## TG 50:1

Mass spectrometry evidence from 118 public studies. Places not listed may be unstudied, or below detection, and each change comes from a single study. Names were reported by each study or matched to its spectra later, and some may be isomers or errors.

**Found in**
  blood plasma (Homo sapiens) [18 studies]
  liver (Mus musculus) [10 studies]
  blood plasma (Mus musculus) [8 studies]
  blood serum (Homo sapiens) [6 studies]
  feces (Homo sapiens) [4 studies]
  subcutaneous adipose tissue (Homo sapiens) [3 studies]
  retina (Mus musculus) [3 studies]
  sciatic nerve (Mus musculus) [3 studies]
  blood plasma (Rattus norvegicus) [3 studies]
  breast cancer cell lines (Homo sapiens) [2 studies]
  kidney cancer cell lines (Homo sapiens) [2 studies]
  liver cancer cell lines (Homo sapiens) [2 studies]
  prostate cancer cell lines (Homo sapiens) [2 studies]
  stomach cancer cell lines (Homo sapiens) [2 studies]
  thyroid cancer cells (Homo sapiens) [2 studies]
  urinary tract cancer cells (Homo sapiens) [2 studies]
  visceral adipose tissue (Homo sapiens) [2 studies]
  urine (Homo sapiens) [2 studies]
  Huh-7 Lok cells (Homo sapiens) [2 studies]
  liver (Homo sapiens) [2 studies]
  heart (Mus musculus) [2 studies]
  cecal contents (Mus musculus) [2 studies]
  peritoneal macrophages (Mus musculus) [2 studies]
  bone marrow-derived macrophages (Mus musculus) [2 studies]
  kidney (Mus musculus) [2 studies]
  skeletal muscle (Mus musculus) [2 studies]
  cerebral cortex (Mus musculus) [2 studies]
  lung airways (Mus musculus) [2 studies]
  blood serum (Mus musculus) [2 studies]
  feces (microbial community with Homo sapiens) [2 studies]
  eggs (Aedes albopictus) [1 study]
  bulb (Allium sativum) [1 study]
  blood plasma (Bos taurus) [1 study]
  uterine flush (Bos taurus) [1 study]
  follicular fluid (Bos taurus) [1 study]
  duodenum (Canis lupus familiaris) [1 study]
  ileum (Canis lupus familiaris) [1 study]
  blood plasma (Canis lupus familiaris) [1 study]
  head (Drosophila melanogaster) [1 study]
  fruit (Fragaria x ananassa) [1 study]
  autonomic ganglia cancer cell lines (Homo sapiens) [1 study]
  biliary tract cancer cell lines (Homo sapiens) [1 study]
  bone cancer cell lines (Homo sapiens) [1 study]
  central nervous system cancer cell lines (Homo sapiens) [1 study]
  endometrium cancer cell lines (Homo sapiens) [1 study]
  haematopoietic and lymphoid cancer cell lines (Homo sapiens) [1 study]
  large intestine cancer cell lines (Homo sapiens) [1 study]
  lung cancer cell lines (Homo sapiens) [1 study]
  esophagus cancer cell lines (Homo sapiens) [1 study]
  ovary cancer cell lines (Homo sapiens) [1 study]
  pancreas cancer cell lines (Homo sapiens) [1 study]
  pleura cancer cell lines (Homo sapiens) [1 study]
  salivary gland cancer cell lines (Homo sapiens) [1 study]
  skin cancer cell lines (Homo sapiens) [1 study]
  soft tissue cancer cell lines (Homo sapiens) [1 study]
  upper aerodigestive tract cancer cell lines (Homo sapiens) [1 study]
  MDA-MB-468 cells (Homo sapiens) [1 study]
  adipocytes (Homo sapiens) [1 study]
  Huh7 cells (Homo sapiens) [1 study]
  GSC 8-11 cells (Homo sapiens) [1 study]
  pancreatic cyst fluid (Homo sapiens) [1 study]
  skeletal muscle (Homo sapiens) [1 study]
  muscle (Homo sapiens) [1 study]
  AML cell lines (Homo sapiens) [1 study]
  B-cell ALL cell lines (Homo sapiens) [1 study]
  B-cell lymphoma cell lines (Homo sapiens) [1 study]
  CML cell lines (Homo sapiens) [1 study]
  Ewing sarcoma cell lines (Homo sapiens) [1 study]
  T-cell ALL cell lines (Homo sapiens) [1 study]
  T-cell lymphoma cell lines (Homo sapiens) [1 study]
  bile duct cancer cell lines (Homo sapiens) [1 study]
  chondrosarcoma cell lines (Homo sapiens) [1 study]
  colorectal cancer cell lines (Homo sapiens) [1 study]
  endometrial cancer cell lines (Homo sapiens) [1 study]
  esophageal cancer cell lines (Homo sapiens) [1 study]
  giant cell tumor cells (Homo sapiens) [1 study]
  glioma cells (Homo sapiens) [1 study]
  other leukemia cell lines (Homo sapiens) [1 study]
  NSCLC cell lines (Homo sapiens) [1 study]
  small cell lung cancer cells (Homo sapiens) [1 study]
  Burkitt lymphoma cell lines (Homo sapiens) [1 study]
  diffuse large B-cell lymphoma cell lines (Homo sapiens) [1 study]
  Hodgkin lymphoma cell lines (Homo sapiens) [1 study]
  medulloblastoma cell lines (Homo sapiens) [1 study]
  melanoma cell lines (Homo sapiens) [1 study]
  mesothelioma cell lines (Homo sapiens) [1 study]
  multiple myeloma cells (Homo sapiens) [1 study]
  neuroblastoma cell lines (Homo sapiens) [1 study]
  osteosarcoma cell lines (Homo sapiens) [1 study]
  ovarian cancer cell lines (Homo sapiens) [1 study]
  pancreatic cancer cell lines (Homo sapiens) [1 study]
  soft tissue sarcoma cells (Homo sapiens) [1 study]
  upper aerodigestive cancer cells (Homo sapiens) [1 study]
  K562 cells (Homo sapiens) [1 study]
  tongue (Homo sapiens) [1 study]
  BT-549 cells (Homo sapiens) [1 study]
  CD4+ T cells (Homo sapiens) [1 study]
  breast milk (Homo sapiens) [1 study]
  prostate (Homo sapiens) [1 study]
  22Rv1 cells (Homo sapiens) [1 study]
  BE(2) cells (Homo sapiens) [1 study]
  CHLA-122 cells (Homo sapiens) [1 study]
  CHLA-15 cells (Homo sapiens) [1 study]
  hepatocytes (Homo sapiens) [1 study]
  HCT116 cells (Homo sapiens) [1 study]
  intestinal lumen (Homo sapiens) [1 study]
  stool (Homo sapiens) [1 study]
  HEK293T cells (Homo sapiens) [1 study]
  thyroid (Homo sapiens) [1 study]
  hippocampus (Homo sapiens) [1 study]
  aortic valve (Homo sapiens) [1 study]
  frontal cortex (Homo sapiens) [1 study]
  Hep3B cells (Homo sapiens) [1 study]
  A549 cells (Homo sapiens) [1 study]
  leaf (Lactuca sativa) [1 study]
  juvenile whole animal (Metacarcinus magister) [1 study]
  proximal small intestine (Mus musculus) [1 study]
  distal small intestine (Mus musculus) [1 study]
  dorsal root ganglion (Mus musculus) [1 study]
  macrophages (Mus musculus) [1 study]
  epididymal adipose tissue (Mus musculus) [1 study]
  cecum (Mus musculus) [1 study]
  cecum (Mus musculus with Bacteroides thetaiotaomicron) [1 study]
  blood serum (Mus musculus with Toxoplasma gondii) [1 study]
  inguinal adipose tissue (Mus musculus) [1 study]
  perigonadal adipose tissue (Mus musculus) [1 study]
  heart ventricle (Mus musculus) [1 study]
  MC38 tumor (Mus musculus) [1 study]
  visceral adipose tissue (Mus musculus) [1 study]
  feces (Mus musculus) [1 study]
  CD4+ T cells (Mus musculus) [1 study]
  portal vein plasma (Mus musculus) [1 study]
  supraspinatus muscle (Rattus norvegicus) [1 study]
  distal colon (Rattus norvegicus) [1 study]
  colon (Rattus norvegicus) [1 study]
  intestinal neoplasm (Rattus norvegicus) [1 study]
  liver (Rattus norvegicus) [1 study]
  fruit (Solanum lycopersicum) [1 study]

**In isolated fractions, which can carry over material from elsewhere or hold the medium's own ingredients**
  corpus luteum, lipid droplets (Bos taurus) [1 study]
  culture medium (Homo sapiens) [1 study]
  blood plasma, HDL (Homo sapiens) [1 study]
  skeletal muscle, mitochondria (Homo sapiens) [1 study]
  frontal cortex, extracellular vesicles (Homo sapiens) [1 study]
  kidney cortex, mitochondria (Rattus norvegicus) [1 study]
  cultured cells, culture medium (Veillonella parvula) [1 study]

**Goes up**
  bicuspid aortic valve tissue from male patients with fibro-calcific aortic valve disease | calcific vs mildly diseased section | 2.4-fold (n=4)
  blood plasma of male C57BL/6 mice | diet reversal to 10% fat vs continued high-fat diet, both with streptozotocin, at 24 weeks | 1.8-fold (n=9)
  blood plasma of healthy adult volunteers | enteral nutrition diet vs omnivore diet, day 5 | 1.5-fold (n=9)
  blood plasma of rats fed a high-fat diet | after meal vs before meal, high-fat diet | 1.5-fold (n=10)
  blood plasma of adult male FVB/NJ mice | streptozotocin-induced diabetes (16 weeks) vs non-diabetic vehicle | 2.9-fold (n=6)
  human iPSC-derived brain organoids | PTEN and TP53 knockout vs wild type, both 1 month old | 2.2-fold (n=5)
  human iPSC-derived brain organoids | PTEN, TP53, CDKN2A and CDKN2B knockout vs wild type, both 1 month old | 2.3-fold (n=5)
  human iPSC-derived brain organoids | PTEN and TP53 knockout vs wild type, both 4 months old | 3.6-fold (n=5)
  human iPSC-derived brain organoids | PTEN, TP53, CDKN2A and CDKN2B knockout vs wild type, both 4 months old | 2.7-fold (n=5)
  dorsal root ganglia of male C57BL/6 mice | high-fat diet vs control diet, at 16 weeks | 1.8-fold (n=10)
  human HCT 116 colon carcinoma cells | outer layer of 3D spheroid vs 2D monolayer | 1.9-fold (n=4)
  left ventricle heart tissue of mice | infarct region 3 h after ischemia/reperfusion vs sham control | 8.8-fold (n=6)
  left ventricle heart tissue of mice | infarct region 24 h after ischemia/reperfusion vs sham control | 2.3-fold (n=6)
  left ventricle heart tissue of mice | border region 3 h after ischemia/reperfusion vs sham control | 5.9-fold (n=6)
  liver of male humanized PPARa mice | PFOA vs vehicle | 4.6-fold (n=5)
  liver of adult male C57BL/6 mice | maternal high-fat diet vs maternal control diet, offspring on control diet | 4.8-fold (n=5)
  liver of adult male C57BL/6 mice | high-fat diet for mother and offspring vs control diet for both | 7.1-fold (n=4)
  left supraspinatus muscle of rats | 60 days after rotator cuff tear vs before tear | 2.3-fold (n=5)
  visceral adipose tissue of C57BL/6 mice bearing MC38 tumors | high fat diet vs control diet | 2.3-fold (n=5)

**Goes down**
  blood plasma of rats | resistant starch diet vs control starch diet | 2.2-fold (n=7)
  blood plasma of male C57BL/6 mice | high-fat diet vs control diet, at 16 weeks | 3.6-fold (n=10)
  blood plasma of male C57BL/6 mice | high-fat diet vs control diet, at 24 weeks | 2.5-fold (n=8)
  plasma of female mice with experimental autoimmune encephalomyelitis | lauric acid-rich diet vs normal chow, both with vehicle | 3.1-fold (n=9)
  blood plasma of Ldlr-/- mice fed a high-fat diet enriched in trans unsaturated fatty acids vs blood plasma of Ldlr-/- mice fed a high-fat diet enriched in cis unsaturated fatty acids | trans vs cis unsaturated high-fat diet | 1.7-fold (n=10)
  blood plasma of 26-week-old male mice | alkylglycerol diet vs standard chow, in dilated cardiomyopathy | 1.8-fold (n=8)
  serum of adult mice | fasted vs fed in TgL mice after tamoxifen | 2.1-fold (n=4)
  dorsal root ganglia of male C57BL/6 mice | diet reversal to 10% fat vs continued high-fat diet, at 24 weeks | 1.9-fold (n=10)
  ventricles of 26-week-old female mice | alkylglycerol diet vs standard chow, in non-transgenic mice | 2-fold (n=11)
  ventricles of 26-week-old male mice | alkylglycerol diet vs standard chow, in dilated cardiomyopathy | 1.8-fold (n=8)
  human Hep3B cells expressing wild-type PNPLA3 | oleic acid (24 h) vs basal medium, in wild-type PNPLA3 cells | 1.9-fold (n=12)
  human Hep3B cells expressing PNPLA3(I148M) | oleic acid (24 h) vs basal medium, in PNPLA3(I148M) cells | 1.8-fold (n=12)
  liver of male C57BL/6J mice | aged (112 weeks) vs young (8 weeks) | 2.2-fold (n=5)
  liver of Ldlr-/- mice | myriocin vs no myriocin, both on trans-fatty-acid high-fat diet | 1.6-fold (n=10)
  femoral muscle of male C57BL/6J mice | aged (112 weeks) vs young (8 weeks) | 1.8-fold (n=5)

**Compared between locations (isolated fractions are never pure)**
  Mus musculus | bone marrow-derived macrophages vs resident peritoneal macrophages | 2.6-fold lower (n=6)
  Homo sapiens | liver vs pancreas cancer cell lines | 2-fold higher (n=25)